== Glycine max N-acetyltransferase domain-containing protein (LOC100782562) ==

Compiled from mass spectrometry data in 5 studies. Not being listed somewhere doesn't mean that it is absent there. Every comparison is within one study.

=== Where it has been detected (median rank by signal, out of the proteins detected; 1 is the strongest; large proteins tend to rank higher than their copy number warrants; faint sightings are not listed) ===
  root  #2100 of 5500 (1 study)
  alternative protein food  #2000 of 4300 (1 study)
  leaf  #2600 of 7200 (1 study)
  radicle  #1900 of 3100 (1 study)
  seed  #2200 of 3500 (1 study)